## xpo7, Exportin-7 isoform X1 in Danio rerio

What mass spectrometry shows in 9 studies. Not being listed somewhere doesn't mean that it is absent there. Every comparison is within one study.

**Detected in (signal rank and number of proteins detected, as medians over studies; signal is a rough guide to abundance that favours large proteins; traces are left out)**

gastrointestinal tract	rank 580 of 1700 (1 study)
sperm	rank 1200 of 4700 (1 study)
larva	rank 1500 of 6000 (1 study)
PAC2 cells	rank 1900 of 6400 (1 study)
embryo	rank 2500 of 5700 (2 studies, 2100 to 3000)
atrium	rank 3100 of 5300 (1 study)
larval trunk	rank 3600 of 6800 (1 study)

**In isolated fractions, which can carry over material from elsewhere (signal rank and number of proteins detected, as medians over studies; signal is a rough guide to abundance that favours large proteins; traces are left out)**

lens, nucleus	rank 430 of 1500 (1 study)